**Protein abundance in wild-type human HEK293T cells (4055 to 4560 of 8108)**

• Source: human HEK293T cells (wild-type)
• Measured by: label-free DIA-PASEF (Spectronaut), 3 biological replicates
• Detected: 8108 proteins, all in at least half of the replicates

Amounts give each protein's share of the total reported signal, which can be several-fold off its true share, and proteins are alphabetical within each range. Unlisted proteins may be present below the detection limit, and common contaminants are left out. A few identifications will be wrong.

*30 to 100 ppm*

| symbol | protein |
| --- | --- |
| AHCTF1 | Protein ELYS |
| ANLN | Anillin |
| ATAD3B | ATPase family AAA domain-containing protein 3B |
| ATAD5 | ATPase family AAA domain-containing protein 5 |
| CCDC18 | Coiled-coil domain-containing protein 18 |
| CDK5RAP1 | Mitochondrial tRNA methylthiotransferase CDK5RAP1 |
| CHMP7 | Charged multivesicular body protein 7 |
| COX11 | Cytochrome c oxidase assembly protein COX11, mitochondrial |
| CSNK1E | Casein kinase I isoform epsilon |
| EIF4E3 | Eukaryotic translation initiation factor 4E type 3 |
| EMC1 | ER membrane protein complex subunit 1 |
| ERO1B | ERO1-like protein beta |
| FOXK2 | Forkhead box protein K2 |
| GPN2 | GPN-loop GTPase 2 |
| KAT6A | Histone acetyltransferase KAT6A |
| LIMD1 | LIM domain-containing protein 1 |
| LMAN1 | Protein ERGIC-53 |
| LRRC1 | Leucine-rich repeat-containing protein 1 |
| LSR | Lipolysis-stimulated lipoprotein receptor |
| MOCS3 | Adenylyltransferase and sulfurtransferase MOCS3 |
| OS9 | Protein OS-9 |
| POLR3G | DNA-directed RNA polymerase III subunit RPC7 |
| RMC1 | Regulator of MON1-CCZ1 complex |
| RNF220 | E3 ubiquitin-protein ligase RNF220 |
| RPAP1 | RNA polymerase II-associated protein 1 |
| SH3KBP1 | SH3 domain containing kinase binding protein 1 |
| STK38L | Serine/threonine-protein kinase 38-like |
| TADA2B | Transcriptional adapter 2-beta |
| TAF1C | TATA box-binding protein-associated factor RNA polymerase I subunit C |
| TCEB3 | Elongin-A |
| TRAF3IP1 | TRAF3-interacting protein 1 |
| TRAPPC11 | Trafficking protein particle complex subunit 11 |
| TSC2 | Tuberin |
| UBL7 | Ubiquitin-like protein 7 |
| UQCRQ | Cytochrome b-c1 complex subunit 8 |
| XYLB | Xylulose kinase |

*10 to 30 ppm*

| gene | description |
| --- | --- |
| ABAT | 4-aminobutyrate aminotransferase, mitochondrial |
| ABCB7 | Iron-sulfur clusters transporter ABCB7, mitochondrial |
| ABR | Active breakpoint cluster region-related protein |
| ACAD10 | Acyl-CoA dehydrogenase family member 10 |
| ACBD6 | Acyl-CoA-binding domain-containing protein 6 |
| ACOX3 | Peroxisomal acyl-coenzyme A oxidase 3 |
| ACP6 | Lysophosphatidic acid phosphatase type 6 |
| ACSL1 | Long-chain-fatty-acid--CoA ligase 1 |
| ACSS2 | Acetyl-coenzyme A synthetase, cytoplasmic |
| ACTR6 | Actin-related protein 6 |
| ACTR8 | Actin-related protein 8 |
| ADIPOR1 | Adiponectin receptor protein 1 |
| ADSS1 | Adenylosuccinate synthetase isozyme 1 |
| AFG2B | ATPase family gene 2 protein homolog B |
| AGTPBP1 | Cytosolic carboxypeptidase 1 |
| AKT2 | non-specific serine/threonine protein kinase |
| ALKBH2 | DNA oxidative demethylase ALKBH2 |
| ALKBH8 | tRNA (carboxymethyluridine(34)-5-O)-methyltransferase ALKBH8 |
| AMPH | Amphiphysin |
| ANAPC2 | Anaphase-promoting complex subunit 2 |
| ANGEL2 | Protein angel homolog 2 |
| ANK1 | Ankyrin-1 |
| ANKLE2 | Ankyrin repeat and LEM domain-containing protein 2 |
| ANXA3 | Annexin A3 |
| AP1G2 | AP-1 complex subunit gamma-like 2 |
| APOBEC3F | DNA dC->dU-editing enzyme APOBEC-3F |
| APP | Amyloid-beta precursor protein |
| ARHGAP18 | Rho GTPase-activating protein 18 |
| ARHGAP19 | Rho GTPase-activating protein 19 |
| ARHGEF10 | Rho guanine nucleotide exchange factor 10 |
| ARHGEF11 | Rho guanine nucleotide exchange factor 11 |
| ARID3A | AT-rich interactive domain-containing protein 3A |
| ARID3B | AT-rich interactive domain-containing protein 3B |
| ARK2N | Protein ARK2N |
| ARL6 | ADP-ribosylation factor-like protein 6 |
| ARL6IP5 | PRA1 family protein 3 |
| ARNT | Aryl hydrocarbon receptor nuclear translocator |
| ARRB2 | Beta-arrestin-2 |
| ASAP1 | Arf-GAP with SH3 domain, ANK repeat and PH domain-containing protein 1 |
| ASB3 | Ankyrin repeat and SOCS box protein 3 |
| ASPH | Aspartyl/asparaginyl beta-hydroxylase |
| ATE1 | Arginyl-tRNA--protein transferase 1 |
| ATF7 | Cyclic AMP-dependent transcription factor ATF-7 |
| ATG13 | Autophagy-related protein 13 |
| ATG2B | Autophagy-related protein 2 homolog B |
| ATG4A | Cysteine protease ATG4A |
| ATG4C | Cysteine protease ATG4C |
| ATP11C | Phospholipid-transporting ATPase IG |
| ATP13A1 | Endoplasmic reticulum transmembrane helix translocase |
| ATP2A3 | Sarcoplasmic/endoplasmic reticulum calcium ATPase 3 |
| ATP2C1 | Calcium-transporting ATPase type 2C member 1 |
| ATP6V1F | V-type proton ATPase subunit F |
| ATRIP | ATR-interacting protein |
| ATXN3 | ubiquitinyl hydrolase 1 |
| AURKA | Aurora kinase A |
| B2RBJ7 | Trimethylguanosine synthase |
| B2RDN1 | maleylacetoacetate isomerase |
| B3GLCT | Beta-1,3-glucosyltransferase |
| B3KS62 | cDNA FLJ35573 fis, clone SPLEN2005927, highly similar to Tripartite motif-containing protein 4 |
| B4DDE4 | cDNA FLJ54582, highly similar to Ubiquitin-activating enzyme E1 |
| BAG1 | BAG family molecular chaperone regulator 1 |
| BAZ1A | Bromodomain adjacent to zinc finger domain protein 1A |
| BAZ2A | Bromodomain adjacent to zinc finger domain protein 2A |
| BCAS3 | BCAS3 microtubule associated cell migration factor |
| BCL7A | B-cell CLL/lymphoma 7 protein family member A |
| BLOC1S2 | Biogenesis of lysosome-related organelles complex 1 subunit 2 |
| BLOC1S3 | Biogenesis of lysosome-related organelles complex 1 subunit 3 |
| BLOC1S5 | Biogenesis of lysosome-related organelles complex 1 subunit 5 |
| BOD1L1 | Biorientation of chromosomes in cell division protein 1-like 1 |
| BRCA1 | RING-type E3 ubiquitin transferase |
| BRPF3 | Bromodomain and PHD finger-containing protein 3 |
| BRSK2 | Serine/threonine-protein kinase BRSK2 |
| C19orf47 | Uncharacterized protein C19orf47 |
| C1orf50 | Uncharacterized protein C1orf50 |
| C2CD5 | C2 domain-containing protein 5 |
| C4A | Complement C4-A |
| C8orf82 | UPF0598 protein C8orf82 |
| C9orf40 | Uncharacterized protein C9orf40 |
| CACTIN | Splicing factor Cactin |
| CBX2 | Chromobox protein homolog 2 |
| CCDC115 | Coiled-coil domain containing 115 |
| CCDC86 | Coiled-coil domain-containing protein 86 |
| CCDC9 | Coiled-coil domain-containing protein 9 |
| CCZ1B/CCZ1 | Vacuolar fusion protein CCZ1 homolog B |
| CDKAL1 | Threonylcarbamoyladenosine tRNA methylthiotransferase |
| CDR2L | Cerebellar degeneration-related protein 2-like |
| CENPH | Centromere protein H |
| CENPK | Centromere protein K |
| CEP112 | Centrosomal protein of 112 kDa |
| CEP120 | Centrosomal protein of 120 kDa |
| CEPT1 | Choline/ethanolaminephosphotransferase 1 |
| CFDP1 | Craniofacial development protein 1 |
| CHCHD4 | Mitochondrial intermembrane space import and assembly protein 40 |
| CHM | Rab proteins geranylgeranyltransferase component A 1 |
| CLYBL | Citramalyl-CoA lyase, mitochondrial |
| CMC4 | Cx9C motif-containing protein 4 |
| CNN2 | Calponin-2 |
| CNPY4 | Protein canopy homolog 4 |
| CNTN1 | Contactin-1 |
| COQ5 | 2-methoxy-6-polyprenyl-1,4-benzoquinol methylase, mitochondrial |
| CORO1A | Coronin-1A |
| COX15 | Heme A synthase COX15 |
| COX19 | Cytochrome c oxidase assembly protein COX19 |
| CPPED1 | Serine/threonine-protein phosphatase CPPED1 |
| CPTP | Ceramide-1-phosphate transfer protein |
| CRADD | Death domain-containing protein CRADD |
| CRTC1 | CREB-regulated transcription coactivator 1 |
| CSNK1G3 | Casein kinase I isoform gamma-3 |
| CT45A10 | Cancer/testis antigen family 45 member A10 |
| CTCF | Transcriptional repressor CTCF |
| CTNNAL1 | Alpha-catulin |
| CTU2 | Cytoplasmic tRNA 2-thiolation protein 2 |
| CXXC1 | CXXC-type zinc finger protein 1 |
| CYB5A | Cytochrome b5 |
| DAG1 | Dystroglycan 1 |
| DCAKD | Dephospho-CoA kinase domain-containing protein |
| DDA1 | DET1- and DDB1-associated protein 1 |
| DDHD2 | Triacylglycerol hydrolase DDHD2 |
| DESI1 | Desumoylating isopeptidase 1 |
| DGCR8 | Microprocessor complex subunit DGCR8 |
| DGUOK | Deoxyguanosine kinase, mitochondrial |
| DHRS11 | Dehydrogenase/reductase SDR family member 11 |
| DIP2A | Disco-interacting protein 2 homolog A |
| DIS3L | DIS3-like exonuclease 1 |
| DMXL2 | DmX-like protein 2 |
| DNA2 | DNA replication ATP-dependent helicase/nuclease DNA2 |
| DNAJC17 | DnaJ homolog subfamily C member 17 |
| DNMT3A | DNA (cytosine-5)-methyltransferase 3A |
| DNTTIP1 | Deoxynucleotidyltransferase terminal-interacting protein 1 |
| DOCK1 | Dedicator of cytokinesis protein 1 |
| DOCK5 | Dedicator of cytokinesis protein 5 |
| DPH3 | Diphthamide biosynthesis protein 3 |
| DPP8 | Dipeptidyl peptidase 8 |
| DST | Dystonin |
| DUS1L | tRNA-dihydrouridine(16/17) synthase [NAD(P)(+)]-like |
| DYNC2LI1 | Cytoplasmic dynein 2 light intermediate chain 1 |
| ECT2 | Protein ECT2 |
| EHBP1 | EH domain-binding protein 1 |
| EIF2AK1 | Eukaryotic translation initiation factor 2-alpha kinase 1 |
| EML1 | Echinoderm microtubule-associated protein-like 1 |
| EML3 | Echinoderm microtubule-associated protein-like 3 |
| EP400 | E1A-binding protein p400 |
| ERAP1 | Endoplasmic reticulum aminopeptidase 1 |
| ERCC1 | DNA excision repair protein ERCC-1 |
| ERLEC1 | Endoplasmic reticulum lectin 1 |
| FAM117B | Protein FAM117B |
| FAR1 | Fatty acyl-CoA reductase 1 |
| FARP1 | FERM, ARHGEF and pleckstrin domain-containing protein 1 |
| FARP2 | FERM, ARHGEF and pleckstrin domain-containing protein 2 |
| FBXO30 | F-box only protein 30 |
| FDX2 | Ferredoxin-2, mitochondrial |
| FEZ2 | Fasciculation and elongation protein zeta-2 |
| FHL2 | Four and a half LIM domains protein 2 |
| FIGNL1 | Fidgetin-like protein 1 |
| FKBP7 | Peptidyl-prolyl cis-trans isomerase FKBP7 |
| FKBP9 | Peptidyl-prolyl cis-trans isomerase FKBP9 |
| FLCN | Folliculin |
| FMNL3 | Formin-like protein 3 |
| FOXO3 | Forkhead box protein O3 |
| FYCO1 | FYVE and coiled-coil domain-containing protein 1 |
| GDPD1 | Lysophospholipase D GDPD1 |
| GLE1 | mRNA export factor GLE1 |
| GMNN | Geminin |
| GOLGA5 | Golgin subfamily A member 5 |
| GOSR1 | Golgi SNAP receptor complex member 1 |
| GPC6 | Glypican-6 |
| GPRIN1 | G protein-regulated inducer of neurite outgrowth 1 |
| GRB10 | Growth factor receptor-bound protein 10 |
| GRK6 | G protein-coupled receptor kinase 6 |
| GSE1 | Genetic suppressor element 1 |
| GTF2E2 | Transcription initiation factor IIE subunit beta |
| GTF2H2C | General transcription factor IIH subunit 2-like protein |
| GXYLT1 | Glucoside xylosyltransferase 1 |
| H0YIV9 | Glutamyl-tRNA(Gln) amidotransferase subunit C, mitochondrial |
| H3-3A | Histone H3.3 |
| HAUS1 | HAUS augmin-like complex subunit 1 |
| HAUS4 | HAUS augmin-like complex subunit 4 |
| HEATR5B | HEAT repeat-containing protein 5B |
| HECA | Headcase protein homolog |
| HECTD4 | HECT domain E3 ubiquitin protein ligase 4 |
| HERC4 | Probable E3 ubiquitin-protein ligase HERC4 |
| HERC5 | E3 ISG15--protein ligase HERC5 |
| HIRA | Protein HIRA |
| HLA-A | HLA class I histocompatibility antigen, A alpha chain |
| HMGN4 | High mobility group nucleosome-binding domain-containing protein 4 |
| HMGXB4 | HMG domain-containing protein 4 |
| HMMR | Hyaluronan mediated motility receptor |
| HNRPU | Heterogeneous nuclear ribonucleoprotein U (Scaffold attachment factor A), isoform CRA_a |
| HPCAL1 | Hippocalcin-like protein 1 |
| HPS3 | BLOC-2 complex member HPS3 |
| HPS5 | BLOC-2 complex member HPS5 |
| HSD17B8 | (3R)-3-hydroxyacyl-CoA dehydrogenase |
| HSPA6 | Heat shock 70 kDa protein 6 |
| HTATIP2 | Protein HTATIP2 |
| HUS1 | Checkpoint protein HUS1 |
| IFI30 | Gamma-interferon-inducible lysosomal thiol reductase |
| IFT172 | Intraflagellar transport protein 172 homolog |
| IFT46 | Intraflagellar transport protein 46 homolog |
| IFT52 | Intraflagellar transport protein 52 homolog |
| IFT56 | Intraflagellar transport protein 56 |
| IFT57 | Intraflagellar transport protein 57 homolog |
| IFT81 | Intraflagellar transport protein 81 homolog |
| IGF1R | Insulin-like growth factor 1 receptor |
| INO80E | INO80 complex subunit E |
| INPPL1 | Phosphatidylinositol 3,4,5-trisphosphate 5-phosphatase 2 |
| INTS10 | Integrator complex subunit 10 |
| INTS12 | Integrator complex subunit 12 |
| INTS15 | Integrator complex subunit 15 |
| INTS6 | Integrator complex subunit 6 |
| IRF3 | Interferon regulatory factor 3 |
| ITGA2 | Integrin alpha-2 |
| ITGA5 | Integrin alpha-5 |
| IVNS1ABP | Influenza virus NS1A-binding protein |
| JADE1 | Protein Jade-1 |
| JUND | Transcription factor JunD |
| KAT2A | Histone acetyltransferase KAT2A |
| KAT7 | Histone acetyltransferase KAT7 |
| KAT8 | Histone acetyltransferase KAT8 |
| KCTD10 | BTB/POZ domain-containing adapter for CUL3-mediated RhoA degradation protein 3 |
| KDM4B | [histone H3]-trimethyl-L-lysine(9) demethylase |
| KDM6A | Lysine-specific demethylase 6A |
| KIAA1143 | Uncharacterized protein KIAA1143 |
| KIDINS220 | Kinase D-interacting substrate of 220 kDa |
| KIF1B | Kinesin family member 1B |
| KIF20B | Kinesin-like protein KIF20B |
| KIF23 | Kinesin-like protein |
| KIF7 | Kinesin-like protein KIF7 |
| KLHL9 | Kelch-like protein 9 |
| KNSTRN | Small kinetochore-associated protein |
| LDHC | L-lactate dehydrogenase C chain |
| LEMD2 | LEM domain-containing protein 2 |
| LGALS1 | Galectin-1 |
| LHPP | Phospholysine phosphohistidine inorganic pyrophosphate phosphatase |
| LIN54 | Protein lin-54 homolog |
| LRATD2 | Protein LRATD2 |
| LRCH2 | Leucine-rich repeat and calponin homology domain-containing protein 2 |
| LRPAP1 | Alpha-2-macroglobulin receptor-associated protein |
| LRRC14 | Leucine-rich repeat-containing protein 14 |
| LRRC16A | LRRC16A protein |
| LSM14B | Protein LSM14 homolog B |
| LTV1 | Protein LTV1 homolog |
| LUZP1 | Leucine zipper protein 1, isoform CRA_a |
| LYSMD1 | LysM and putative peptidoglycan-binding domain-containing protein 1 |
| MALT1 | Mucosa-associated lymphoid tissue lymphoma translocation protein 1 |
| MAP1LC3B2/MAP1LC3B | Microtubule-associated protein 1 light chain 3 beta 2 |
| MAP3K4 | Mitogen-activated protein kinase kinase kinase 4 |
| MAP7D3 | MAP7 domain-containing protein 3 |
| MAPK12 | Mitogen-activated protein kinase 12 |
| MAPK7 | Mitogen-activated protein kinase 7 |
| MB21D2 | Nucleotidyltransferase MB21D2 |
| MBLAC2 | Acyl-coenzyme A thioesterase MBLAC2 |
| MCF2L | Guanine nucleotide exchange factor DBS |
| MCFD2 | Multiple coagulation factor deficiency protein 2 |
| MCU | Calcium uniporter protein, mitochondrial |
| MEAF6 | Chromatin modification-related protein MEAF6 |
| MED20 | Mediator of RNA polymerase II transcription subunit 20 |
| MED22 | Mediator of RNA polymerase II transcription subunit 22 |
| MED9 | Mediator of RNA polymerase II transcription subunit 9 |
| METTL17 | Ribosome assembly protein METTL17, mitochondrial |
| MGA | MAX dimerization protein MGA |
| Mgu | Uroporphyrinogen-III synthase |
| MICAL3 | [F-actin]-monooxygenase MICAL3 |
| MICU1 | Calcium uptake protein 1, mitochondrial |
| MICU2 | Calcium uptake protein 2, mitochondrial |
| MID1IP1 | Mid1-interacting protein 1 |
| MINK1 | Misshapen-like kinase 1 |
| MIPEP | Mitochondrial intermediate peptidase |
| MKNK1 | MAP kinase-interacting serine/threonine-protein kinase 1 |
| MKRN1 | E3 ubiquitin-protein ligase makorin-1 |
| MLF2 | Myeloid leukemia factor 2 |
| MNAT1 | CDK-activating kinase assembly factor MAT1 |
| MORF4L2 | Mortality factor 4-like protein 2 |
| MPC2 | Mitochondrial pyruvate carrier 2 |
| MPDZ | Multiple PDZ domain protein |
| MPV17 | Mitochondrial inner membrane protein Mpv17 |
| MRPL14 | Large ribosomal subunit protein uL14m |
| MRPL20 | Large ribosomal subunit protein bL20m |
| MRPS24 | Small ribosomal subunit protein uS3m |
| MRPS33 | Small ribosomal subunit protein mS33 |
| MSRB2 | Methionine-R-sulfoxide reductase B2, mitochondrial |
| MTF2 | Metal-response element-binding transcription factor 2 |
| MTMR12 | Myotubularin-related protein 12 |
| MTMR6 | Phosphatidylinositol-3,5-bisphosphate 3-phosphatase MTMR6 |
| MTPAP | Poly(A) RNA polymerase, mitochondrial |
| MTRR | Methionine synthase reductase |
| MYBL2 | Myb-related protein B |
| MYDGF | Myeloid-derived growth factor |
| MYO18A | Unconventional myosin-XVIIIa |
| MYO9B | Unconventional myosin-IXb |
| NBEA | Neurobeachin |
| NCAPG2 | Condensin-2 complex subunit G2 |
| NDUFA6 | NADH dehydrogenase [ubiquinone] 1 alpha subcomplex subunit 6 |
| NDUFS6 | NADH dehydrogenase [ubiquinone] iron-sulfur protein 6, mitochondrial |
| NECTIN2 | Nectin-2 |
| NEK1 | Serine/threonine-protein kinase Nek1 |
| NF2 | Merlin |
| NFATC4 | Nuclear factor of activated T-cells, cytoplasmic 4 |
| NME6 | Nucleoside diphosphate kinase 6 |
| NOB1 | RNA-binding protein NOB1 |
| NOP10 | H/ACA ribonucleoprotein complex subunit 3 |
| NOTCH2 | Neurogenic locus notch homolog protein 2 |
| NPC1 | Niemann-Pick C1 protein |
| NR2F2 | COUP transcription factor 2 |
| NSMCE1 | Non-structural maintenance of chromosomes element 1 homolog |
| NSUN4 | 5-cytosine rRNA methyltransferase NSUN4 |
| NT5C3B | 7-methylguanosine phosphate-specific 5'-nucleotidase |
| NUSAP1 | Nucleolar and spindle-associated protein 1 |
| OIP5 | Protein Mis18-beta |
| OSBPL6 | Oxysterol-binding protein-related protein 6 |
| OTUD7B | OTU domain-containing protein 7B |
| PAGR1 | PAXIP1-associated glutamate-rich protein 1 |
| PANK2 | Pantothenate kinase 2, mitochondrial |
| PATJ | InaD-like protein |
| PBX2 | Pre-B-cell leukemia transcription factor 2 |
| PDF | Peptide deformylase, mitochondrial |
| PEX19 | Peroxisomal biogenesis factor 19 |
| PGGT1B | Geranylgeranyl transferase type-1 subunit beta |
| PHF23 | PHD finger protein 23 |
| PI4K2A | Phosphatidylinositol 4-kinase type 2-alpha |
| PIKFYVE | 1-phosphatidylinositol 3-phosphate 5-kinase |
| PKP4 | Plakophilin-4 |
| PLXNA1 | Plexin-A1 |
| PNPLA8 | Calcium-independent phospholipase A2-gamma |
| PODXL | Podocalyxin |
| POLE4 | DNA polymerase epsilon subunit 4 |
| POLR2L | DNA-directed RNA polymerases I, II, and III subunit RPABC5 |
| POM121C | Nuclear envelope pore membrane protein POM 121C |
| POP5 | Ribonuclease P/MRP protein subunit POP5 |
| PPHLN1 | Periphilin-1 |
| PRKAB2 | 5'-AMP-activated protein kinase subunit beta-2 |
| PRKCA | Protein kinase C alpha type |
| PRKD2 | Serine/threonine-protein kinase D2 |
| PROCR | Endothelial protein C receptor |
| PTP4A1 | Protein tyrosine phosphatase type IVA 1 |
| PTPMT1 | Phosphatidylglycerophosphatase and protein-tyrosine phosphatase 1 |
| PTRH1 | Peptidyl-tRNA hydrolase |
| PUDP | Pseudouridine-5'-phosphatase |
| PUS3 | tRNA pseudouridine(38/39) synthase |
| PXK | PX domain-containing protein kinase-like protein |
| PYGO2 | Pygopus homolog 2 |
| Q9BT70 | cDNA FLJ60912, highly similar to Vinexin |
| QSER1 | Glutamine and serine rich 1 |
| RAB13 | Ras-related protein Rab-13 |
| RAB18 | Ras-related protein Rab-18 |
| RAB29 | Ras-related protein Rab-7L1 |
| RAD54L2 | Helicase ARIP4 |
| RALGAPB | Ral GTPase-activating protein subunit beta |
| RAMACL | RNA guanine-N7 methyltransferase-activating subunit-like protein |
| RBM4B | RNA-binding protein 4B |
| RBMXL1 | RNA binding motif protein, X-linked-like-1 |
| RBPJ | Recombining binding protein suppressor of hairless |
| RCCD1 | RCC1 domain-containing protein 1 |
| REEP5 | Receptor expression-enhancing protein 5 |
| RETSAT | All-trans-retinol 13,14-reductase |
| RGS10 | Regulator of G-protein signaling 10 |
| RILPL1 | RILP-like protein 1 |
| RIPK1 | Receptor-interacting serine/threonine-protein kinase 1 |
| RNF123 | E3 ubiquitin-protein ligase RNF123 |
| RNF169 | E3 ubiquitin-protein ligase RNF169 |
| RNPEPL1 | Aminopeptidase RNPEPL1 |
| RPP25 | Ribonuclease P protein subunit p25 |
| RPS29 | Small ribosomal subunit protein uS14 |
| RSRC1 | Serine/Arginine-related protein 53 |
| RYBP | RING1 and YY1-binding protein |
| SACS | Sacsin |
| SAMD4B | Protein Smaug homolog 2 |
| SDF4 | 45 kDa calcium-binding protein |
| SEC63 | Translocation protein SEC63 homolog |
| SEPTIN8 | Septin-8 |
| SGPL1 | Sphingosine-1-phosphate lyase 1 |
| SH3BGRL3 | SH3 domain-binding glutamic acid-rich-like protein 3 |
| SHCBP1 | SHC SH2-domain binding protein 1, isoform CRA_a |
| SIKE1 | Suppressor of IKBKE 1 |
| SLAIN2 | SLAIN motif-containing protein 2 |
| SLC27A4 | Long-chain fatty acid transport protein 4 |
| SLC30A9 | Proton-coupled zinc antiporter SLC30A9, mitochondrial |
| SLC38A2 | Sodium-coupled neutral amino acid symporter 2 |
| SLC39A11 | Zinc transporter ZIP11 |
| SLC5A6 | Sodium-dependent multivitamin transporter |
| SLC6A15 | Sodium-dependent neutral amino acid transporter B(0)AT2 |
| SLMAP | Sarcolemma associated protein |
| SMARCA1 | SWI/SNF-related matrix-associated actin-dependent regulator of chromatin subfamily A member 1 |
| SMARCD3 | SWI/SNF-related matrix-associated actin-dependent regulator of chromatin subfamily D member 3 |
| SMG7 | Nonsense-mediated mRNA decay factor SMG7 |
| SMPDL3B | Acid sphingomyelinase-like phosphodiesterase 3b |
| SNIP1 | Smad nuclear-interacting protein 1 |
| SNX18 | Sorting nexin-18 |
| SNX30 | Sorting nexin-30 |
| SORBS1 | Sorbin and SH3 domain-containing protein 1 |
| SPECC1 | Cytospin-B |
| SPG7 | Mitochondrial inner membrane m-AAA protease component paraplegin |
| SPTLC1 | Serine palmitoyltransferase 1 |
| SSR3 | Translocon-associated protein subunit gamma |
| STK11IP | Serine/threonine-protein kinase 11-interacting protein |
| STON1 | Stonin-1 |
| STX10 | Syntaxin-10 |
| STX18 | Syntaxin-18 |
| STX3 | Syntaxin-3 |
| STX8 | Syntaxin-8 |
| STXBP4 | Syntaxin-binding protein 4 |
| SUPT7L | STAGA complex 65 subunit gamma |
| SURF2 | Surfeit locus protein 2 |
| SURF6 | Surfeit locus protein 6 |
| SUSD5 | Sushi domain-containing protein 5 |
| SYNJ1 | Synaptojanin-1 |
| SYNJ2BP | Synaptojanin-2-binding protein |
| TAF2 | Transcription initiation factor TFIID subunit 2 |
| TAF5 | Transcription initiation factor TFIID subunit 5 |
| TAF6L | TAF6-like RNA polymerase II p300/CBP-associated factor-associated factor 65 kDa subunit 6L |
| TAF7 | Transcription initiation factor TFIID subunit 7 |
| TAF9 | Transcription initiation factor TFIID subunit 9 |
| TAMM41 | Phosphatidate cytidylyltransferase, mitochondrial |
| TANC1 | Protein TANC1 |
| TARBP2 | RISC-loading complex subunit TARBP2 |
| TCF20 | Transcription factor 20 |
| TMED4 | Transmembrane emp24 domain-containing protein 4 |
| TMEM106B | TMEM106B protein |
| TMEM30A | Cell cycle control protein 50A |
| TMF1 | TATA element modulatory factor |
| TMT1A | Thiol S-methyltransferase TMT1A |
| TMX1 | Thioredoxin-related transmembrane protein 1 |
| TOX4 | TOX high mobility group box family member 4 |
| TP53I3 | Quinone oxidoreductase PIG3 |
| TRAPPC13 | Trafficking protein particle complex subunit 13 |
| TRAPPC2/TRAPPC2B | Trafficking protein particle complex subunit 2 |
| TRIR | Telomerase RNA component interacting RNase |
| TSEN2 | tRNA-splicing endonuclease subunit Sen2 |
| TSPAN6 | Tetraspanin-6 |
| TSPO | Translocator protein |
| TTPAL | Alpha-tocopherol transfer protein-like |
| TUBGCP5 | Gamma-tubulin complex component 5 |
| TUBGCP6 | Gamma-tubulin complex component 6 |
| TXNDC9 | Thioredoxin domain-containing protein 9 |
| TXNIP | Thioredoxin-interacting protein |
| UACA | Uveal autoantigen with coiled-coil domains and ankyrin repeats |
| UBN2 | Ubinuclein-2 |
| UBR1 | E3 ubiquitin-protein ligase UBR1 |
| UBR2 | E3 ubiquitin-protein ligase UBR2 |
| UEVLD | Ubiquitin-conjugating enzyme E2 variant 3 |
| UFSP2 | Ufm1-specific protease 2 |
| UPRT | Uracil phosphoribosyltransferase homolog |
| USP8 | Ubiquitin carboxyl-terminal hydrolase 8 |
| UTP11 | Probable U3 small nucleolar RNA-associated protein 11 |
| VCPIP1 | Deubiquitinating protein VCPIP1 |
| VIPAS39 | Spermatogenesis-defective protein 39 homolog |
| VPS52 | Vacuolar protein sorting-associated protein 52 homolog |
| VPS72 | Vacuolar protein sorting-associated protein 72 homolog |
| VRK3 | Serine/threonine-protein kinase VRK3 |
| WDR20 | WD repeat-containing protein 20 |
| WDR45B | WD repeat domain phosphoinositide-interacting protein 3 |
| WDR55 | WD repeat-containing protein 55 |
| WDR62 | WD repeat-containing protein 62 |
| WDR81 | WD repeat-containing protein 81 |
| XRCC3 | DNA repair protein XRCC3 |
| YBEY | Endoribonuclease YbeY |
| YIPF6 | Protein YIPF6 |
| YTHDF1 | YTH domain-containing family protein 1 |
| YY1 | Transcriptional repressor protein YY1 |
| ZBTB8OS | Protein archease |
| ZC3H8 | Zinc finger CCCH domain-containing protein 8 |
| ZCCHC17 | Zinc finger CCHC domain-containing protein 17 |
| ZFP36L2 | mRNA decay activator protein ZFP36L2 |
| ZFP91 | E3 ubiquitin-protein ligase ZFP91 |
| ZMAT2 | Zinc finger matrin-type protein 2 |
| ZMYM1 | Zinc finger MYM-type protein 1 |
| ZNF280D | Zinc finger protein 280D |
| ZNF346 | Zinc finger protein 346 |
| ZNF503 | Zinc finger protein 503 |
| ZNF768 | Zinc finger protein 768 |
| ZSWIM8 | Zinc finger SWIM domain-containing protein 8 |